Title: Pyrococcus furiosus PF1882 – Cell division control protein 48, AAA family

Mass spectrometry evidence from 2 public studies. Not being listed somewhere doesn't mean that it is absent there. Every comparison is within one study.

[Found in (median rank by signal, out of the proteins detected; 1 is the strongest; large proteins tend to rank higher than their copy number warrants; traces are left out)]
  cultured cells; rank 95 of 780 (2 studies, 79 to 110)

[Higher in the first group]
  severe heat shock (1 h) vs control — Pyrococcus furiosus DSM 3638 cells — 1.7x (n=2)
  severe heat shock (2 h) vs control — Pyrococcus furiosus DSM 3638 cells — 2.4x (n=2)
  severe heat shock (3 h) vs control — Pyrococcus furiosus DSM 3638 cells — 3.6x (n=2)